**Metabolic enzymes in c-Myc-transformed versus immortalized human TIG-3 fibroblasts (panel 2)**

Human TIG-3 fibroblasts immortalized with hTERT and SV40 large and small T antigens were transformed by overexpressing c-Myc, a transcription factor that drives growth and broadly reprograms nutrient metabolism. Metabolic enzymes were quantified by targeted MRM with heavy recombinant protein standards and compared with the immortalized parent line.

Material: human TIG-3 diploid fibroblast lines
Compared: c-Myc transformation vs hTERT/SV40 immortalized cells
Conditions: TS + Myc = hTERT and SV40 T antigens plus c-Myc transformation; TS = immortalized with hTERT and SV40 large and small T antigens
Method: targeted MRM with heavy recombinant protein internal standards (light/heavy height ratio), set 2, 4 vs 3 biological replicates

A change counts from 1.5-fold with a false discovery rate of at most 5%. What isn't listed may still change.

Of 30 proteins compared, 1 was higher and 4 lower in “TS + Myc” than in “TS”.

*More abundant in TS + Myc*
Symbol	Protein name	Fold change	Replicates agreeing
NIT2	Omega-amidase NIT2	1.6-fold	4/4

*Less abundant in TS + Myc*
Gene name	Name	Fold change	Replicates agreeing
SRR	Serine racemase	5.3-fold	4/4
NAGK	N-acetyl-D-glucosamine kinase	2.6-fold	4/4
ACSS2	Acetyl-coenzyme A synthetase, cytoplasmic	1.9-fold	4/4
BLVRA	Biliverdin reductase A	1.6-fold	4/4

The strongest change is a drop in serine racemase, which converts L-serine to D-serine. Enzymes of amino sugar salvage (NAGK), acetate activation (ACSS2) and haem breakdown (BLVRA) are also lower, while the omega-amidase NIT2 rises.